rplp0.L, 60S acidic ribosomal protein P0, Xenopus laevis [A0A1L8I062]

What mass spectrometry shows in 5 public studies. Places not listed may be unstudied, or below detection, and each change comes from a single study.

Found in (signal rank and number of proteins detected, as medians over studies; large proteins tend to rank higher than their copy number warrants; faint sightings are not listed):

* oocytes	rank 35 of 5100 (1 study)
* animal cap blastomeres	rank 41 of 740 (1 study)
* D11 blastomere	rank 79 of 430 (1 study)
* blastomeres	rank 45 of 100 (1 study)

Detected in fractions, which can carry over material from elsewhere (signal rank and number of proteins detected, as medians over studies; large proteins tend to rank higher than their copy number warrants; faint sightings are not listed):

* D11 blastomere, aspirated subcellular portion	rank 160 of 1200 (1 study)
* egg extract, sucrose gradient fraction	rank 470 of 2000 (1 study)